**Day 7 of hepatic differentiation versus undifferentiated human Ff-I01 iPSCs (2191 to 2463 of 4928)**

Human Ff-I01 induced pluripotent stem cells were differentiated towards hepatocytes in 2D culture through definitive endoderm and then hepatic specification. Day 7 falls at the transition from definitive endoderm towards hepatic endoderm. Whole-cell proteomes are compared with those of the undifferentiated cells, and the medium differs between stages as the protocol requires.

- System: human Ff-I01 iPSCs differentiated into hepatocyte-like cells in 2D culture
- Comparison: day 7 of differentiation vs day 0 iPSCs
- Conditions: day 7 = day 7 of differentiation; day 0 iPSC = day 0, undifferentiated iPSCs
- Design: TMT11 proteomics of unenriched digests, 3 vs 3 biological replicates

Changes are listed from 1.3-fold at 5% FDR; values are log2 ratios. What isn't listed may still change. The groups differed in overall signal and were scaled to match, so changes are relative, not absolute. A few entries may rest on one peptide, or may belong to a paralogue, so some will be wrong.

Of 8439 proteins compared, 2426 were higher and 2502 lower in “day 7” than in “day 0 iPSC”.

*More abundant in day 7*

| gene | accession | protein name | log2 ratio | same direction in |
| --- | --- | --- | --- | --- |
| F10 | P00742 | Coagulation factor X | +1.1 | 3/3 |
| ZFPL1 | O95159 | Zinc finger protein-like 1 | +1.1 | 3/3 |
| TMEM175 | D6RCD9 | Transmembrane protein 175 | +1.1 | 3/3 |
| CNTRL | Q7Z7A1 | Centriolin | +1.1 | 3/3 |
| ORC1 | Q13415 | Origin recognition complex subunit 1 | +1.1 | 3/3 |
| SLC27A1 | Q6PCB7 | Long-chain fatty acid transport protein 1 | +1.1 | 3/3 |
| MYOF | Q9NZM1 | Myoferlin | +1.1 | 3/3 |
| LCORL | C9JI46 | Ligand-dependent nuclear receptor corepressor-like protein | +1.1 | 2/2 |
| MTIF2 | P46199 | Translation initiation factor IF-2, mitochondrial | +1.1 | 3/3 |
| ADCY6 | O43306 | Adenylate cyclase type 6 | +1.1 | 3/3 |
| RGS3 | P49796 | Regulator of G-protein signaling 3 | +1.1 | 3/3 |
| CCDC134 | Q9H6E4 | Coiled-coil domain-containing protein 134 | +1.1 | 3/3 |
| COBL | O75128 | Protein cordon-bleu | +1.1 | 3/3 |
| FIP1L1 | Q6UN15 | Pre-mRNA 3'-end-processing factor FIP1 | +1.1 | 3/3 |
| PLOD1 | Q02809 | Procollagen-lysine,2-oxoglutarate 5-dioxygenase 1 | +1.1 | 3/3 |
| VDAC3 | F5H740 | Voltage-dependent anion-selective channel protein 3 | +1.1 | 3/3 |
| FAM177A1 | Q8N128 | Protein FAM177A1 | +1.1 | 3/3 |
| ZNF516 | Q92618 | Zinc finger protein 516 | +1.1 | 3/3 |
| TXNDC12 | O95881 | Thioredoxin domain-containing protein 12 | +1.1 | 3/3 |
| INTS6L | Q5JSJ4 | Integrator complex subunit 6-like | +1.1 | 3/3 |
| HTRA2 | O43464 | Serine protease HTRA2, mitochondrial | +1.1 | 3/3 |
| SLC17A5 | Q9NRA2 | Sialin | +1.1 | 3/3 |
| ZNF627 | Q7L945 | Zinc finger protein 627 | +1.1 | 3/3 |
| AMOTL1 | Q8IY63 | Angiomotin-like protein 1 | +1.1 | 3/3 |
| AES | K7ELE3 | Amino-terminal enhancer of split | +1.1 | 3/3 |
| ARRDC3 | Q96B67 | Arrestin domain-containing protein 3 | +1.1 | 2/2 |
| COL4A2 | P08572 | Collagen alpha-2(IV) chain | +1.1 | 3/3 |
| DNAJC10 | Q8IXB1 | DnaJ homolog subfamily C member 10 | +1.1 | 3/3 |
| PLEKHA3 | Q9HB20 | Pleckstrin homology domain-containing family A member 3 | +1.1 | 3/3 |
| NACC2 | Q96BF6 | Nucleus accumbens-associated protein 2 | +1.1 | 3/3 |
| PDIA4 | P13667 | Protein disulfide-isomerase A4 | +1.1 | 3/3 |
| PATJ | Q8NI35 | InaD-like protein | +1.1 | 3/3 |
| PRODH2 | K7ENT8 | Probable proline dehydrogenase 2 | +1.1 | 3/3 |
| SPTLC1 | O15269 | Serine palmitoyltransferase 1 | +1.1 | 3/3 |
| REEP2 | B4DE60 | Receptor expression-enhancing protein | +1.1 | 3/3 |
| SPOUT1 | Q5T280 | 28S rRNA (uridine-N(3))-methyltransferase | +1.1 | 3/3 |
| ANXA5 | P08758 | Annexin A5 | +1.1 | 3/3 |
| CNTNAP3 | B1AMA1 | Contactin-associated protein-like 3B | +1.1 | 3/3 |
| HIP1R | O75146 | Huntingtin-interacting protein 1-related protein | +1.1 | 3/3 |
| ACTG1 | P63261 | Actin, cytoplasmic 2 | +1.1 | 3/3 |
| CAAP1 | Q9H8G2 | Caspase activity and apoptosis inhibitor 1 | +1.1 | 3/3 |
| SCCPDH | Q8NBX0 | Saccharopine dehydrogenase-like oxidoreductase | +1.1 | 3/3 |
| TEAD3 | Q99594 | Transcriptional enhancer factor TEF-5 | +1.1 | 3/3 |
| PUS10 | Q3MIT2 | tRNA pseudouridine synthase Pus10 | +1.1 | 3/3 |
| FZD6 | O60353 | Frizzled-6 | +1.1 | 3/3 |
| DPM3 | Q9P2X0 | Dolichol-phosphate mannosyltransferase subunit 3 | +1.1 | 3/3 |
| MOSPD1 | Q9UJG1 | Motile sperm domain-containing protein 1 | +1.1 | 3/3 |
| ARFRP1 | Q13795 | ADP-ribosylation factor-related protein 1 | +1.1 | 3/3 |
| ALG2 | Q9H553 | Alpha-1,3/1,6-mannosyltransferase ALG2 | +1.1 | 3/3 |
| MICOS13 | Q5XKP0 | MICOS complex subunit MIC13 | +1.1 | 3/3 |
| TRAM1 | G3XAN4 | Translocating chain-associated membrane protein 1 | +1.1 | 3/3 |
| CLPTM1 | O96005 | Putative lipid scramblase CLPTM1 | +1.1 | 3/3 |
| HP1BP3 | Q5SSJ5 | Heterochromatin protein 1-binding protein 3 | +1.1 | 3/3 |
| CTSZ | Q9UBR2 | Cathepsin Z | +1.1 | 3/3 |
| LARP6 | Q9BRS8 | La-related protein 6 | +1.1 | 2/2 |
| GNA11 | P29992 | Guanine nucleotide-binding protein subunit alpha-11 | +1.1 | 3/3 |
| PLCD1 | P51178 | 1-phosphatidylinositol 4,5-bisphosphate phosphodiesterase delta-1 | +1.1 | 3/3 |
| ZNF48 | Q96MX3 | Zinc finger protein 48 | +1.1 | 3/3 |
| EPHB2 | B1AKC9 | Receptor protein-tyrosine kinase | +1.1 | 3/3 |
| NDST1 | P52848 | Bifunctional heparan sulfate N-deacetylase/N-sulfotransferase 1 | +1.1 | 3/3 |
| CNPY2 | F8W031 | Protein canopy homolog 2 | +1.1 | 3/3 |
| EHBP1L1 | Q8N3D4 | EH domain-binding protein 1-like protein 1 | +1.1 | 3/3 |
| ETV3 | P41162 | ETS translocation variant 3 | +1.1 | 3/3 |
| SRC | P12931 | Proto-oncogene tyrosine-protein kinase Src | +1.1 | 3/3 |
| RNPC3 | Q96LT9 | RNA-binding region-containing protein 3 | +1.1 | 3/3 |
| VCAN | P13611 | Versican core protein | +1.1 | 3/3 |
| RAB1A | P62820 | Ras-related protein Rab-1A | +1.1 | 3/3 |
| SFPQ | P23246 | Splicing factor, proline- and glutamine-rich | +1.1 | 3/3 |
| KLC3 | Q6P597 | Kinesin light chain 3 | +1.1 | 2/2 |
| DDX49 | Q9Y6V7 | Probable ATP-dependent RNA helicase DDX49 | +1.1 | 3/3 |
| RFT1 | B5MDE0 | Protein RFT1 homolog | +1.1 | 3/3 |
| DPM1 | Q5QPK2 | Dolichol-phosphate mannosyltransferase subunit 1 | +1.1 | 3/3 |
| RCOR1 | Q9UKL0 | REST corepressor 1 | +1.1 | 3/3 |
| YTHDC1 | J3QR07 | YTH domain-containing protein 1 | +1.0 | 3/3 |
| SGSH | P51688 | N-sulphoglucosamine sulphohydrolase | +1.0 | 3/3 |
| PPIB | P23284 | Peptidyl-prolyl cis-trans isomerase B | +1.0 | 3/3 |
| GPC2 | Q8N158 | Glypican-2 | +1.0 | 2/2 |
| ZNF525 | Q8N782 | Zinc finger protein 525 | +1.0 | 3/3 |
| ATP6V0D2 | Q8N8Y2 | V-type proton ATPase subunit d 2 | +1.0 | 3/3 |
| SRSF9 | Q13242 | Serine/arginine-rich splicing factor 9 | +1.0 | 3/3 |
| AHCTF1 | Q8WYP5 | Protein ELYS | +1.0 | 3/3 |
| CLCC1 | Q96S66 | Chloride channel CLIC-like protein 1 | +1.0 | 3/3 |
| SCAP | Q12770 | Sterol regulatory element-binding protein cleavage-activating protein | +1.0 | 3/3 |
| KIF16B | Q96L93 | Kinesin-like protein KIF16B | +1.0 | 3/3 |
| HEMK1 | Q9Y5R4 | MTRF1L release factor glutamine methyltransferase | +1.0 | 3/3 |
| AGRN | O00468 | Agrin | +1.0 | 3/3 |
| SLC22A5 | O76082 | Organic cation/carnitine transporter 2 | +1.0 | 3/3 |
| ZNF581 | Q9P0T4 | Zinc finger protein 581 | +1.0 | 3/3 |
| TRIP12 | Q14669 | E3 ubiquitin-protein ligase TRIP12 | +1.0 | 3/3 |
| MGAT2 | Q10469 | Alpha-1,6-mannosyl-glycoprotein 2-beta-N-acetylglucosaminyltransferase | +1.0 | 3/3 |
| INTS12 | Q96CB8 | Integrator complex subunit 12 | +1.0 | 3/3 |
| TUBB3 | Q13509 | Tubulin beta-3 chain | +1.0 | 3/3 |
| ADAM10 | O14672 | Disintegrin and metalloproteinase domain-containing protein 10 | +1.0 | 3/3 |
| NPNT | Q6UXI9 | Nephronectin | +1.0 | 3/3 |
| EPHB4 | P54760 | Ephrin type-B receptor 4 | +1.0 | 3/3 |
| ASXL2 | E7EWD6 | Putative Polycomb group protein ASXL2 | +1.0 | 3/3 |
| ZNF446 | M0R202 | Zinc finger protein 446 | +1.0 | 3/3 |
| KIFC3 | B7Z896 | Kinesin-like protein | +1.0 | 3/3 |
| GLMP | Q8WWB7 | Glycosylated lysosomal membrane protein | +1.0 | 3/3 |
| SLU7 | O95391 | Pre-mRNA-splicing factor SLU7 | +1.0 | 3/3 |
| REEP3 | Q6NUK4 | Receptor expression-enhancing protein 3 | +1.0 | 3/3 |
| PPP1R3D | O95685 | Protein phosphatase 1 regulatory subunit 3D | +1.0 | 3/3 |
| ATP5ME | P56385 | ATP synthase F(0) complex subunit e, mitochondrial | +1.0 | 3/3 |
| NOL8 | Q76FK4 | Nucleolar protein 8 | +1.0 | 3/3 |
| NHERF2 | Q15599 | Na(+)/H(+) exchange regulatory cofactor NHE-RF2 | +1.0 | 3/3 |
| ANKLE2 | F5H2H5 | Ankyrin repeat and LEM domain-containing protein 2 | +1.0 | 3/3 |
| ARHGAP29 | Q52LW3 | Rho GTPase-activating protein 29 | +1.0 | 3/3 |
| CCNT1 | O60563 | Cyclin-T1 | +1.0 | 3/3 |
| GGT1 | P19440 | Glutathione hydrolase 1 proenzyme | +1.0 | 3/3 |
| SS18L1 | O75177 | Calcium-responsive transactivator | +1.0 | 3/3 |
| TMED5 | Q9Y3A6 | Transmembrane emp24 domain-containing protein 5 | +1.0 | 3/3 |
| FAM118A | Q9NWS6 | Protein FAM118A | +1.0 | 3/3 |
| CTBS | Q01459 | Di-N-acetylchitobiase | +1.0 | 3/3 |
| RPP21 | B0S836 | Ribonuclease P protein subunit p21 | +1.0 | 3/3 |
| POTEI | P0CG38 | POTE ankyrin domain family member I | +1.0 | 3/3 |
| MMP14 | P50281 | Matrix metalloproteinase-14 | +1.0 | 3/3 |
| LMNB2 | J9JID7 | Lamin-B2 | +1.0 | 3/3 |
| TOP1 | P11387 | DNA topoisomerase 1 | +1.0 | 3/3 |
| SENP1 | Q9P0U3 | Sentrin-specific protease 1 | +1.0 | 3/3 |
| PPT2 | G8JLL2 | Lysosomal thioesterase PPT2 | +1.0 | 3/3 |
| CHST14 | Q8NCH0 | Carbohydrate sulfotransferase 14 | +1.0 | 3/3 |
| SEC63 | Q9UGP8 | Translocation protein SEC63 homolog | +1.0 | 3/3 |
| KDM6B | O15054 | Lysine-specific demethylase 6B | +1.0 | 3/3 |
| SFXN1 | Q9H9B4 | Sideroflexin-1 | +1.0 | 3/3 |
| NRM | Q8IXM6 | Nurim | +1.0 | 3/3 |
| TYW1 | Q9NV66 | S-adenosyl-L-methionine-dependent tRNA 4-demethylwyosine synthase TYW1 | +1.0 | 3/3 |
| GPD2 | P43304 | Glycerol-3-phosphate dehydrogenase, mitochondrial | +1.0 | 3/3 |
| POM121C | A8CG34 | Nuclear envelope pore membrane protein POM 121C | +1.0 | 3/3 |
| OSTM1 | Q86WC4 | Osteopetrosis-associated transmembrane protein 1 | +1.0 | 3/3 |
| TMCC1 | E9PC87 | Transmembrane and coiled-coil domains protein 1 | +1.0 | 3/3 |
| MAGI3 | Q5TCQ9 | Membrane-associated guanylate kinase, WW and PDZ domain-containing protein 3 | +1.0 | 3/3 |
| FBN1 | P35555 | Fibrillin-1 | +1.0 | 3/3 |
| GOSR1 | E9PCW1 | Golgi SNAP receptor complex member 1 | +1.0 | 3/3 |
| CENPB | P07199 | Major centromere autoantigen B | +1.0 | 3/3 |
| ZNF90 | Q03938 | Zinc finger protein 90 | +1.0 | 2/2 |
| ZNF654 | Q8IZM8 | Zinc finger protein 654 | +1.0 | 3/3 |
| SELENOF | O60613 | Selenoprotein F | +1.0 | 3/3 |

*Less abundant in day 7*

| gene name | accession | protein | log2 ratio | same direction in |
| --- | --- | --- | --- | --- |
| MANBA | O00462 | Beta-mannosidase | -1.1 | 3/3 |
| RCOR2 | Q8IZ40 | REST corepressor 2 | -1.1 | 3/3 |
| RNF138 | Q8WVD3 | E3 ubiquitin-protein ligase RNF138 | -1.1 | 3/3 |
| FIGNL1 | Q6PIW4 | Fidgetin-like protein 1 | -1.1 | 3/3 |
| MAP4K3 | Q8IVH8 | Mitogen-activated protein kinase kinase kinase kinase 3 | -1.1 | 3/3 |
| PFDN6 | O15212 | Prefoldin subunit 6 | -1.1 | 3/3 |
| SH3GLB2 | B7ZC38 | Endophilin-B2 | -1.1 | 3/3 |
| PROCR | Q9UNN8 | Endothelial protein C receptor | -1.1 | 3/3 |
| RAP1GAP2 | Q684P5 | Rap1 GTPase-activating protein 2 | -1.1 | 3/3 |
| CDCA8 | Q53HL2 | Borealin | -1.1 | 3/3 |
| ELP4 | G5E9D4 | Elongator complex protein 4 | -1.1 | 3/3 |
| UNK | Q9C0B0 | RING finger protein unkempt homolog | -1.1 | 3/3 |
| MAP1A | J3KPX8 | Microtubule-associated protein 1A | -1.1 | 3/3 |
| FNTB | P49356 | Protein farnesyltransferase subunit beta | -1.1 | 3/3 |
| HERC2 | O95714 | E3 ubiquitin-protein ligase HERC2 | -1.1 | 3/3 |
| CEP41 | Q9BYV8 | Centrosomal protein of 41 kDa | -1.1 | 3/3 |
| MTMR1 | F8WA39 | Myotubularin-related protein 1 | -1.1 | 3/3 |
| EIF5B | O60841 | Eukaryotic translation initiation factor 5B | -1.1 | 3/3 |
| COPS8 | E9PGT6 | COP9 signalosome complex subunit 8 | -1.1 | 3/3 |
| PRXL2B | Q8TBF2 | Prostamide/prostaglandin F synthase | -1.1 | 3/3 |
| EIF3B | P55884 | Eukaryotic translation initiation factor 3 subunit B | -1.1 | 3/3 |
| CLASP1 | F8WA11 | CLIP-associating protein 1 | -1.1 | 3/3 |
| STAT1 | P42224 | Signal transducer and activator of transcription 1-alpha/beta | -1.1 | 3/3 |
| RAB34 | A8MYQ9 | Ras-related protein Rab-34 | -1.1 | 3/3 |
| ATR | Q13535 | Serine/threonine-protein kinase ATR | -1.1 | 3/3 |
| TCEB2 | B8ZZU8 | Transcription elongation factor B polypeptide 2 | -1.1 | 3/3 |
| TLN1 | Q9Y490 | Talin-1 | -1.1 | 3/3 |
| KNSTRN | Q9Y448 | Small kinetochore-associated protein | -1.0 | 3/3 |
| SCUBE2 | E7EQD6 | Signal peptide, CUB and EGF-like domain-containing protein 2 | -1.0 | 3/3 |
| SPATA33 | J3KRC8 | Spermatogenesis-associated protein 33 | -1.0 | 2/2 |
| USP15 | Q9Y4E8 | Ubiquitin carboxyl-terminal hydrolase 15 | -1.0 | 3/3 |
| ERICH2 | A1L162 | Glutamate-rich protein 2 | -1.0 | 3/3 |
| NUDCD2 | Q8WVJ2 | NudC domain-containing protein 2 | -1.0 | 3/3 |
| PARP1 | P09874 | Poly [ADP-ribose] polymerase 1 | -1.0 | 3/3 |
| ACP1 | P24666 | Low molecular weight phosphotyrosine protein phosphatase | -1.0 | 3/3 |
| PPP1R37 | J3KQ98 | Protein phosphatase 1 regulatory subunit 37 | -1.0 | 3/3 |
| MTMR2 | Q13614 | Phosphatidylinositol-3,5-bisphosphate 3-phosphatase MTMR2 | -1.0 | 3/3 |
| RPS18 | P62269 | Small ribosomal subunit protein uS13 | -1.0 | 3/3 |
| NME7 | Q9Y5B8 | Nucleoside diphosphate kinase homolog 7 | -1.0 | 3/3 |
| CFL1 | P23528 | Cofilin-1 | -1.0 | 3/3 |
| YWHAH | Q04917 | 14-3-3 protein eta | -1.0 | 3/3 |
| FNBP1L | Q5T0N5 | Formin-binding protein 1-like | -1.0 | 3/3 |
| ACTN4 | O43707 | Alpha-actinin-4 | -1.0 | 3/3 |
| DYNLRB1 | Q9NP97 | Dynein light chain roadblock-type 1 | -1.0 | 3/3 |
| SLC1A3 | P43003 | Excitatory amino acid transporter 1 | -1.0 | 3/3 |
| NAE1 | Q13564 | NEDD8-activating enzyme E1 regulatory subunit | -1.0 | 3/3 |
| TSEN2 | C9J7Z4 | tRNA-splicing endonuclease subunit Sen2 | -1.0 | 3/3 |
| MAT2B | Q9NZL9 | Methionine adenosyltransferase 2 subunit beta | -1.0 | 3/3 |
| NAA16 | Q6N069 | N-alpha-acetyltransferase 16, NatA auxiliary subunit | -1.0 | 3/3 |
| ATG2A | H7C3T2 | Autophagy-related protein 2 homolog A | -1.0 | 2/2 |
| EIF4H | Q15056 | Eukaryotic translation initiation factor 4H | -1.0 | 3/3 |
| KIF13A | E9PDX3 | Kinesin-like protein KIF13A | -1.0 | 2/2 |
| UBE2L3 | P68036 | Ubiquitin-conjugating enzyme E2 L3 | -1.0 | 3/3 |
| BAG2 | O95816 | BAG family molecular chaperone regulator 2 | -1.0 | 3/3 |
| PPME1 | Q9Y570 | Protein phosphatase methylesterase 1 | -1.0 | 3/3 |
| EIF3G | O75821 | Eukaryotic translation initiation factor 3 subunit G | -1.0 | 3/3 |
| EIF4B | E7EX17 | Eukaryotic translation initiation factor 4B | -1.0 | 3/3 |
| KIAA0430 | G8JLP4 | Meiosis arrest female protein 1 | -1.0 | 3/3 |
| FZD2 | Q14332 | Frizzled-2 | -1.0 | 3/3 |
| SRA1 | Q9HD15 | Steroid receptor RNA activator 1 | -1.0 | 3/3 |
| IGF2BP3 | O00425 | Insulin-like growth factor 2 mRNA-binding protein 3 | -1.0 | 3/3 |
| RPL23A | P62750 | Large ribosomal subunit protein uL23 | -1.0 | 3/3 |
| NQO2 | Q5TD07 | Ribosyldihydronicotinamide dehydrogenase [quinone] | -1.0 | 3/3 |
| PFN1 | P07737 | Profilin-1 | -1.0 | 3/3 |
| USP10 | Q14694 | Ubiquitin carboxyl-terminal hydrolase 10 | -1.0 | 3/3 |
| IRGQ | Q8WZA9 | Immunity-related GTPase family Q protein | -1.0 | 3/3 |
| ASPSCR1 | Q9BZE9 | Tether containing UBX domain for GLUT4 | -1.0 | 3/3 |
| IGSF1 | Q8N6C5 | Immunoglobulin superfamily member 1 | -1.0 | 3/3 |
| RPL18 | J3QQ67 | 60S ribosomal protein L18 | -1.0 | 3/3 |
| VPS8 | C9JJN9 | Vacuolar protein sorting-associated protein 8 homolog | -1.0 | 3/3 |
| ARHGAP1 | Q07960 | Rho GTPase-activating protein 1 | -1.0 | 3/3 |
| CBWD2 | C9JGY1 | COBW domain-containing protein 1 | -1.0 | 3/3 |
| GGA2 | Q9UJY4 | ADP-ribosylation factor-binding protein GGA2 | -1.0 | 3/3 |
| ARHGEF7 | B1ALK7 | Rho guanine nucleotide exchange factor 7 | -1.0 | 3/3 |
| RAN | P62826 | GTP-binding nuclear protein Ran | -1.0 | 3/3 |
| MAP3K7 | O43318 | Mitogen-activated protein kinase kinase kinase 7 | -1.0 | 3/3 |
| NUDT5 | A6NFX8 | ADP-sugar pyrophosphatase | -1.0 | 3/3 |
| ARIH2 | O95376 | E3 ubiquitin-protein ligase ARIH2 | -1.0 | 3/3 |
| RPL5 | P46777 | Large ribosomal subunit protein uL18 | -1.0 | 3/3 |
| RC3H1 | Q5TC82 | Roquin-1 | -1.0 | 3/3 |
| ANK2 | I6L894 | Ankyrin-2 | -1.0 | 3/3 |
| PTS | Q03393 | 6-pyruvoyl tetrahydrobiopterin synthase | -1.0 | 3/3 |
| CNOT2 | F8VV52 | CCR4-NOT transcription complex subunit 2 | -1.0 | 3/3 |
| ATG2B | Q96BY7 | Autophagy-related protein 2 homolog B | -1.0 | 3/3 |
| RSU1 | Q15404 | Ras suppressor protein 1 | -1.0 | 3/3 |
| RNF213 | Q63HN8 | E3 ubiquitin-protein ligase RNF213 | -1.0 | 3/3 |
| DOCK5 | Q9H7D0 | Dedicator of cytokinesis protein 5 | -1.0 | 3/3 |
| BIRC5 | H3BLT4 | Baculoviral IAP repeat-containing protein 5 | -1.0 | 3/3 |
| C8orf76 | Q96K31 | Uncharacterized protein C8orf76 | -1.0 | 2/2 |
| POLE3 | Q9NRF9 | DNA polymerase epsilon subunit 3 | -1.0 | 3/3 |
| RABGGTB | Q5T4U8 | Geranylgeranyl transferase type-2 subunit beta | -1.0 | 3/3 |
| SNRPD1 | P62314 | Small nuclear ribonucleoprotein Sm D1 | -1.0 | 3/3 |
| TONSL | Q96HA7 | Tonsoku-like protein | -1.0 | 3/3 |
| SNX2 | O60749 | Sorting nexin-2 | -1.0 | 3/3 |
| EIF3M | Q7L2H7 | Eukaryotic translation initiation factor 3 subunit M | -1.0 | 3/3 |
| ASL | P04424 | Argininosuccinate lyase | -1.0 | 3/3 |
| MEMO1 | Q9Y316 | Protein MEMO1 | -1.0 | 3/3 |
| KIF1A | Q12756 | Kinesin-like protein KIF1A | -1.0 | 3/3 |
| GPS1 | C9JFE4 | COP9 signalosome complex subunit 1 | -1.0 | 3/3 |
| ANKFY1 | Q9P2R3 | Rabankyrin-5 | -1.0 | 3/3 |
| EEF1B2 | P24534 | Elongation factor 1-beta | -1.0 | 3/3 |
| ZZEF1 | O43149 | Zinc finger ZZ-type and EF-hand domain-containing protein 1 | -1.0 | 2/2 |
| RCCD1 | A6NED2 | RCC1 domain-containing protein 1 | -1.0 | 3/3 |
| ESD | P10768 | S-formylglutathione hydrolase | -1.0 | 3/3 |
| TRIM71 | Q2Q1W2 | E3 ubiquitin-protein ligase TRIM71 | -1.0 | 3/3 |
| CDCA2 | Q69YH5 | Cell division cycle-associated protein 2 | -1.0 | 3/3 |
| RPS28 | P62857 | Small ribosomal subunit protein eS28 | -1.0 | 3/3 |
| ACYP1 | P07311 | Acylphosphatase-1 | -1.0 | 3/3 |
| METTL18 | O95568 | Histidine protein methyltransferase 1 homolog | -1.0 | 3/3 |
| METTL8 | B5ME25 | Methyltransferase-like protein 8 | -1.0 | 2/2 |
| KLC2 | Q9H0B6 | Kinesin light chain 2 | -1.0 | 3/3 |
| LIMD1 | C9JRJ5 | LIM domain-containing protein 1 | -1.0 | 3/3 |
| PDSS2 | Q86YH6 | All trans-polyprenyl-diphosphate synthase PDSS2 | -1.0 | 3/3 |
| LMO4 | P61968 | LIM domain transcription factor LMO4 | -1.0 | 3/3 |
| H7C0C1 | H7C0C1 | ATP synthase peripheral stalk subunit OSCP, mitochondrial | -1.0 | 3/3 |
| FAM107B | Q9H098 | Protein FAM107B | -1.0 | 3/3 |
| RNF31 | Q96EP0 | E3 ubiquitin-protein ligase RNF31 | -1.0 | 3/3 |
| RAPGEF1 | Q5JUE6 | Rap guanine nucleotide exchange factor 1 | -1.0 | 3/3 |
| UBE2N | P61088 | Ubiquitin-conjugating enzyme E2 N | -1.0 | 3/3 |
| ATRIP | Q8WXE1 | ATR-interacting protein | -1.0 | 3/3 |
| RABGAP1L | Q5R372 | Rab GTPase-activating protein 1-like | -1.0 | 3/3 |
| CASP2 | P42575 | Caspase-2 | -1.0 | 3/3 |
| ARHGEF40 | Q8TER5 | Rho guanine nucleotide exchange factor 40 | -1.0 | 3/3 |
| PTGES3 | Q15185 | Prostaglandin E synthase 3 | -1.0 | 3/3 |
| ELP1 | O95163 | Elongator complex protein 1 | -1.0 | 3/3 |
| MYL6 | P60660 | Myosin light polypeptide 6 | -1.0 | 3/3 |
| PA2G4 | Q9UQ80 | Proliferation-associated protein 2G4 | -1.0 | 3/3 |
| GATD1 | Q8NB37 | Glutamine amidotransferase-like class 1 domain-containing protein 1 | -1.0 | 3/3 |
| UMPS | P11172 | Uridine 5'-monophosphate synthase | -1.0 | 3/3 |
| SIK3 | Q9Y2K2 | Serine/threonine-protein kinase SIK3 | -1.0 | 3/3 |
| FGD1 | P98174 | FYVE, RhoGEF and PH domain-containing protein 1 | -1.0 | 3/3 |
| SMAP1 | Q8IYB5 | Stromal membrane-associated protein 1 | -1.0 | 3/3 |
| YWHAG | P61981 | 14-3-3 protein gamma | -1.0 | 3/3 |
| GSTM2 | E9PHN6 | Glutathione S-transferase Mu 2 | -1.0 | 3/3 |
| APRT | P07741 | Adenine phosphoribosyltransferase | -1.0 | 3/3 |
| STIP1 | P31948 | Stress-induced-phosphoprotein 1 | -1.0 | 3/3 |